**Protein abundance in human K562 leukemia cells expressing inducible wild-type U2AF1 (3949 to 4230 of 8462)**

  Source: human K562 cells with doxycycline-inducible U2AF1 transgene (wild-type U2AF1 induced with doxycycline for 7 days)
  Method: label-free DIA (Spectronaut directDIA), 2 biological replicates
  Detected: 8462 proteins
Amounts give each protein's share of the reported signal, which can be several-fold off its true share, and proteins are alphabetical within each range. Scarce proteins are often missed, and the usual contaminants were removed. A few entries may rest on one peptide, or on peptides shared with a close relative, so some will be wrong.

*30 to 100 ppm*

| gene | protein name |
| --- | --- |
| AGTRAP | Type-1 angiotensin II receptor-associated protein |
| AIF1L | Allograft inflammatory factor 1-like |
| AKAP17A | A-kinase anchor protein 17A |
| ALAD | Delta-aminolevulinic acid dehydratase |
| ALG11 | GDP-Man:Man(3)GlcNAc(2)-PP-Dol alpha-1,2-mannosyltransferase |
| ANAPC13 | Anaphase-promoting complex subunit 13 |
| ANAPC2 | Anaphase-promoting complex subunit 2 |
| ANAPC4 | Anaphase-promoting complex subunit 4 |
| ANAPC5 | Anaphase-promoting complex subunit 5 |
| ARFGAP3 | ADP-ribosylation factor GTPase-activating protein 3 |
| ARHGAP15 | Rho GTPase-activating protein 15 |
| ARHGAP6 | Rho GTPase-activating protein 6 |
| ARID3B | AT-rich interactive domain-containing protein 3B |
| ARL2BP | ADP-ribosylation factor-like protein 2-binding protein |
| ARL5B | ADP-ribosylation factor-like protein 5B |
| ARMCX3 | Armadillo repeat-containing X-linked protein 3 |
| ATG9A | Autophagy-related protein 9A |
| BLOC1S2 | Biogenesis of lysosome-related organelles complex 1 subunit 2 |
| BOLA3 | BolA-like protein 3 |
| C11orf54 | Ester hydrolase C11orf54 |
| C5orf22 | UPF0489 protein C5orf22 |
| CCDC167 | Coiled-coil domain-containing protein 167 |
| CCDC97 | Coiled-coil domain-containing protein 97 |
| CCNB2 | G2/mitotic-specific cyclin-B2 |
| CEP20 | Centrosomal protein 20 |
| CFH | Complement factor H |
| CKS1B | Cyclin-dependent kinases regulatory subunit 1 |
| CMTM6 | CKLF-like MARVEL transmembrane domain-containing protein 6 |
| CNOT11 | CCR4-NOT transcription complex subunit 11 |
| CPD | Carboxypeptidase D |
| CRBN | Protein cereblon |
| CST3 | Cystatin-C |
| CTCF | Transcriptional repressor CTCF |
| CTSA | Lysosomal protective protein |
| CTU1 | Cytoplasmic tRNA 2-thiolation protein 1 |
| CYB5R2 | NADH-cytochrome b5 reductase 2 |
| DCDC1 | Doublecortin domain-containing protein 1 |
| DDHD2 | Triacylglycerol hydrolase DDHD2 |
| DHRS1 | Dehydrogenase/reductase SDR family member 1 |
| DHRS7 | Dehydrogenase/reductase SDR family member 7 |
| DHX33 | ATP-dependent RNA helicase DHX33 |
| DLG1 | Disks large homolog 1 |
| DNAAF10 | Dynein axonemal assembly factor 10 |
| DNAJC12 | DnaJ homolog subfamily C member 12 |
| DNMT3A | DNA (cytosine-5)-methyltransferase 3A |
| DPH2 | 2-(3-amino-3-carboxypropyl)histidine synthase subunit 2 |
| DPP9 | Dipeptidyl peptidase 9 |
| DUSP3 | Dual specificity protein phosphatase 3 |
| DYRK1A | Dual specificity tyrosine-phosphorylation-regulated kinase 1A |
| DYSF | Dysferlin |
| EBAG9 | Receptor-binding cancer antigen expressed on SiSo cells |
| ECSIT | Evolutionarily conserved signaling intermediate in Toll pathway, mitochondrial |
| EEF1AKMT4 | EEF1A lysine methyltransferase 4 |
| EEF2K | Eukaryotic elongation factor 2 kinase |
| EHMT2 | Histone-lysine N-methyltransferase EHMT2 |
| EPM2AIP1 | EPM2A-interacting protein 1 |
| EXOC7 | Exocyst complex component 7 |
| EYA3 | Protein phosphatase EYA3 |
| EZH2 | Histone-lysine N-methyltransferase EZH2 |
| FAHD1 | Oxaloacetate tautomerase FAHD1, mitochondrial |
| FASTKD5 | FAST kinase domain-containing protein 5, mitochondrial |
| FOXP4 | Forkhead box protein P4 |
| GBP2 | Guanylate-binding protein 2 |
| GCC2 | GRIP and coiled-coil domain-containing protein 2 |
| GDPD1 | Lysophospholipase D GDPD1 |
| GINS4 | DNA replication complex GINS protein SLD5 |
| GMDS | GDP-mannose 4,6 dehydratase |
| GNAQ | Guanine nucleotide-binding protein G(q) subunit alpha |
| GNL3L | Guanine nucleotide-binding protein-like 3-like protein |
| GPX3 | Glutathione peroxidase 3 |
| GRB10 | Growth factor receptor-bound protein 10 |
| GTF2E2 | Transcription initiation factor IIE subunit beta |
| GTF2H3 | General transcription factor IIH subunit 3 |
| GTF3C2 | General transcription factor 3C polypeptide 2 |
| GTPBP3 | 5-taurinomethyluridine-[tRNA] synthase subunit GTPB3, mitochondrial |
| HDDC3 | Guanosine-3',5'-bis(diphosphate) 3'-pyrophosphohydrolase MESH1 |
| HERC1 | Probable E3 ubiquitin-protein ligase HERC1 |
| HNRNPH2 | Heterogeneous nuclear ribonucleoprotein H2 |
| HOMEZ | Homeobox and leucine zipper protein Homez |
| HSPA13 | Heat shock 70 kDa protein 13 |
| JAK3 | Tyrosine-protein kinase JAK3 |
| KATNA1 | Katanin p60 ATPase-containing subunit A1 |
| KATNB1 | Katanin p80 WD40 repeat-containing subunit B1 |
| KIF21A | Kinesin-like protein KIF21A |
| KIF3A | Kinesin-like protein KIF3A |
| KLHL18 | Kelch-like protein 18 |
| KYAT1 | Kynurenine--oxoglutarate transaminase 1 |
| LEMD3 | Inner nuclear membrane protein Man1 |
| MAFG | Transcription factor MafG |
| MAGEA9 | Melanoma-associated antigen 9 |
| MAP3K6 | Mitogen-activated protein kinase kinase kinase 6 |
| MAP7 | Ensconsin |
| MARS2 | Methionine--tRNA ligase, mitochondrial |
| MCM3AP | Germinal-center associated nuclear protein |
| MDP1 | Magnesium-dependent phosphatase 1 |
| MECP2 | Methyl-CpG-binding protein 2 |
| MED25 | Mediator of RNA polymerase II transcription subunit 25 |
| MED4 | Mediator of RNA polymerase II transcription subunit 4 |
| METTL14 | N(6)-adenosine-methyltransferase non-catalytic subunit METTL14 |
| MRPL48 | Large ribosomal subunit protein mL48 |
| MRPS10 | Small ribosomal subunit protein uS10m |
| MRS2 | Magnesium transporter MRS2 homolog, mitochondrial |
| MYCBP2 | E3 ubiquitin-protein ligase MYCBP2 |
| MYO1C | Unconventional myosin-Ic |
| NCAPD3 | Condensin-2 complex subunit D3 |
| NDRG1 | Protein NDRG1 |
| NECAP1 | Adaptin ear-binding coat-associated protein 1 |
| NEU1 | Sialidase-1 |
| NKAP | NF-kappa-B-activating protein |
| NKTR | NK-tumor recognition protein |
| NOL8 | Nucleolar protein 8 |
| NOM1 | Nucleolar MIF4G domain-containing protein 1 |
| NSMCE1 | Non-structural maintenance of chromosomes element 1 homolog |
| NSMCE4A | Non-structural maintenance of chromosomes element 4 homolog A |
| NT5C2 | Cytosolic purine 5'-nucleotidase |
| PACSIN3 | Protein kinase C and casein kinase substrate in neurons protein 3 |
| PANK4 | 4'-phosphopantetheine phosphatase |
| PARS2 | Probable proline--tRNA ligase, mitochondrial |
| PDCL3 | Phosducin-like protein 3 |
| PDE4DIP | Myomegalin |
| PDPR | Pyruvate dehydrogenase phosphatase regulatory subunit, mitochondrial |
| PHF3 | PHD finger protein 3 |
| PIP4K2B | Phosphatidylinositol 5-phosphate 4-kinase type-2 beta |
| PKN3 | Serine/threonine-protein kinase N3 |
| PLEKHA2 | Pleckstrin homology domain-containing family A member 2 |
| PMF1 | Polyamine-modulated factor 1 |
| POLD3 | DNA polymerase delta subunit 3 |
| PPP4R2 | Serine/threonine-protein phosphatase 4 regulatory subunit 2 |
| PTGS1 | Prostaglandin G/H synthase 1 |
| PTPRA | Receptor-type tyrosine-protein phosphatase alpha |
| RAB11FIP1 | Rab11 family-interacting protein 1 |
| RAB9A | Ras-related protein Rab-9A |
| RABGAP1 | Rab GTPase-activating protein 1 |
| RABGGTB | Geranylgeranyl transferase type-2 subunit beta |
| RIOX2 | Ribosomal oxygenase 2 |
| RMND5A | E3 ubiquitin-protein transferase RMND5A |
| RNF7 | RING-box protein 2 |
| RPL37 | Large ribosomal subunit protein eL37 |
| RPP25 | Ribonuclease P protein subunit p25 |
| RPUSD3 | Mitochondrial mRNA pseudouridine synthase RPUSD3 |
| RSF1 | Remodeling and spacing factor 1 |
| RUSF1 | RUS family member 1 |
| S100A4 | Protein S100-A4 |
| SAMD9 | Sterile alpha motif domain-containing protein 9 |
| SCAMP4 | Secretory carrier-associated membrane protein 4 |
| SCARB1 | Scavenger receptor class B member 1 |
| SDHC | Succinate dehydrogenase cytochrome b560 subunit, mitochondrial |
| SELENOI | Ethanolaminephosphotransferase 1 |
| SEPSECS | O-phosphoseryl-tRNA(Sec) selenium transferase |
| SKA1 | SKA complex subunit 1 |
| SMARCD1 | SWI/SNF-related matrix-associated actin-dependent regulator of chromatin subfamily D member 1 |
| SMC6 | Structural maintenance of chromosomes protein 6 |
| SMYD2 | N-lysine methyltransferase SMYD2 |
| SNX33 | Sorting nexin-33 |
| SPTB | Spectrin beta chain, erythrocytic |
| SPTBN4 | Spectrin beta chain, non-erythrocytic 4 |
| SPTY2D1 | Protein SPT2 homolog |
| SRBD1 | S1 RNA-binding domain-containing protein 1 |
| SUV39H1 | Histone-lysine N-methyltransferase SUV39H1 |
| TAF6L | TAF6-like RNA polymerase II p300/CBP-associated factor-associated factor 65 kDa subunit 6L |
| TAF9 | Transcription initiation factor TFIID subunit 9 |
| TBC1D5 | TBC1 domain family member 5 |
| TBK1 | Serine/threonine-protein kinase TBK1 |
| THAP12 | 52 kDa repressor of the inhibitor of the protein kinase |
| TIMELESS | Protein timeless homolog |
| TIMM21 | Mitochondrial import inner membrane translocase subunit Tim21 |
| TLE1 | Transducin-like enhancer protein 1 |
| TM9SF2 | Transmembrane 9 superfamily member 2 |
| TMEM167B | Protein kish-B |
| TMEM63B | Mechanosensitive cation channel TMEM63B |
| TRMT5 | tRNA (guanine(37)-N(1))-methyltransferase |
| TSPAN31 | Tetraspanin-31 |
| TSPYL2 | Testis-specific Y-encoded-like protein 2 |
| TXNIP | Thioredoxin-interacting protein |
| UBE2Q1 | Ubiquitin-conjugating enzyme E2 Q1 |
| UBE3C | Ubiquitin-protein ligase E3C |
| UBP1 | Upstream-binding protein 1 |
| UFSP2 | Ufm1-specific protease 2 |
| UNC13D | Protein unc-13 homolog D |
| USP28 | Ubiquitin carboxyl-terminal hydrolase 28 |
| VIPAS39 | Spermatogenesis-defective protein 39 homolog |
| VPS37C | Vacuolar protein sorting-associated protein 37C |
| VRK2 | Serine/threonine-protein kinase VRK2 |
| VRK3 | Serine/threonine-protein kinase VRK3 |
| WDR44 | WD repeat-containing protein 44 |
| ZNF385A | Zinc finger protein 385A |
| ZNF687 | Zinc finger protein 687 |
| ZNF768 | Zinc finger protein 768 |

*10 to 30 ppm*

| gene | description |
| --- | --- |
| AKAP10 | A-kinase anchor protein 10, mitochondrial |
| ALG1 | Chitobiosyldiphosphodolichol beta-mannosyltransferase |
| ALG9 | Alpha-1,2-mannosyltransferase ALG9 |
| ARK2N | Protein ARK2N |
| ARL6IP5 | PRA1 family protein 3 |
| BAIAP2L1 | BAR/IMD domain-containing adapter protein 2-like 1 |
| BCL10 | B-cell lymphoma/leukemia 10 |
| BRD8 | Bromodomain-containing protein 8 |
| CASKIN2 | Caskin-2 |
| CC2D1A | Coiled-coil and C2 domain-containing protein 1A |
| CCDC134 | Coiled-coil domain-containing protein 134 |
| CDC42BPA | Serine/threonine-protein kinase MRCK alpha |
| CEP131 | Centrosomal protein of 131 kDa |
| CETN2 | Centrin-2 |
| CHCHD5 | Coiled-coil-helix-coiled-coil-helix domain-containing protein 5 |
| CHEK1 | Serine/threonine-protein kinase Chk1 |
| CIAO3 | Cytosolic iron-sulfur assembly component 3 |
| CIT | Citron Rho-interacting kinase |
| COL15A1 | Collagen alpha-1(XV) chain |
| CWC25 | Pre-mRNA-splicing factor CWC25 homolog |
| DCP1A | mRNA-decapping enzyme 1A |
| DDX28 | Probable ATP-dependent RNA helicase DDX28 |
| DGCR8 | Microprocessor complex subunit DGCR8 |
| DONSON | Protein downstream neighbor of Son |
| EFR3A | Protein EFR3 homolog A |
| EHD2 | EH domain-containing protein 2 |
| EHMT1 | Histone-lysine N-methyltransferase EHMT1 |
| ELL | RNA polymerase II elongation factor ELL |
| FAM83A | Protein FAM83A |
| FLYWCH1 | FLYWCH-type zinc finger-containing protein 1 |
| FNTB | Protein farnesyltransferase subunit beta |
| GEMIN6 | Gem-associated protein 6 |
| GLG1 | Golgi apparatus protein 1 |
| GRIPAP1 | GRIP1-associated protein 1 |
| GTF2H1 | General transcription factor IIH subunit 1 |
| HMCES | Abasic site processing protein HMCES |
| IKBKG | NF-kappa-B essential modulator |
| INF2 | Inverted formin-2 |
| INTS4 | Integrator complex subunit 4 |
| ITPR1 | Inositol 1,4,5-trisphosphate-gated calcium channel ITPR1 |
| KIF23 | Kinesin-like protein KIF23 |
| LCLAT1 | Lysocardiolipin acyltransferase 1 |
| LENG1 | Leukocyte receptor cluster member 1 |
| MADD | MAP kinase-activating death domain protein |
| MAEA | E3 ubiquitin-protein transferase MAEA |
| MAP3K4 | Mitogen-activated protein kinase kinase kinase 4 |
| MAPKAPK3 | MAP kinase-activated protein kinase 3 |
| MCRIP1 | Mapk-regulated corepressor-interacting protein 1 |
| MIDEAS | Mitotic deacetylase-associated SANT domain protein |
| MRPL10 | Large ribosomal subunit protein uL10m |
| MRPS25 | Small ribosomal subunit protein mS25 |
| MYO9B | Unconventional myosin-IXb |
| NAT14 | Probable N-acetyltransferase 14 |
| NCK2 | Cytoplasmic protein NCK2 |
| NRBP2 | Nuclear receptor-binding protein 2 |
| NUDT16 | U8 snoRNA-decapping enzyme |
| PACS1 | Phosphofurin acidic cluster sorting protein 1 |
| PDPK1 | 3-phosphoinositide-dependent protein kinase 1 |
| PHF10 | PHD finger protein 10 |
| PHF23 | PHD finger protein 23 |
| PPT1 | Palmitoyl-protein thioesterase 1 |
| PRPF18 | Pre-mRNA-splicing factor 18 |
| PRPF39 | Pre-mRNA-processing factor 39 |
| PRSS21 | Testisin |
| PTCD1 | Pentatricopeptide repeat-containing protein 1, mitochondrial |
| RAB6D | Ras-related protein Rab-6D |
| RBM45 | RNA-binding protein 45 |
| RCN3 | Reticulocalbin-3 |
| RSRC1 | Serine/Arginine-related protein 53 |
| SAMD1 | Sterile alpha motif domain-containing protein 1 |
| SDF4 | 45 kDa calcium-binding protein |
| SDHD | Succinate dehydrogenase [ubiquinone] cytochrome b small subunit, mitochondrial |
| SLC30A7 | Zinc transporter 7 |
| SLU7 | Pre-mRNA-splicing factor SLU7 |
| SMAP1 | Stromal membrane-associated protein 1 |
| SMC5 | Structural maintenance of chromosomes protein 5 |
| SMURF1 | E3 ubiquitin-protein ligase SMURF1 |
| SP100 | Nuclear autoantigen Sp-100 |
| SQLE | Squalene monooxygenase |
| STAM2 | Signal transducing adapter molecule 2 |
| SUZ12 | Polycomb protein SUZ12 |
| THOC7 | THO complex subunit 7 |
| TMA16 | Translation machinery-associated protein 16 |
| TMEM123 | Porimin |
| TOR1A | Torsin-1A |
| TOR1B | Torsin-1B |
| TRADD | Tumor necrosis factor receptor type 1-associated DEATH domain protein |
| TRAPPC2L | Trafficking protein particle complex subunit 2-like protein |
| TTF2 | Transcription termination factor 2 |
| TUBGCP3 | Gamma-tubulin complex component 3 |
| UBL7 | Ubiquitin-like protein 7 |
| UQCC1 | Ubiquinol-cytochrome c reductase complex assembly factor 1 |
| VARS2 | Valine--tRNA ligase, mitochondrial |
| ZMYM3 | Zinc finger MYM-type protein 3 |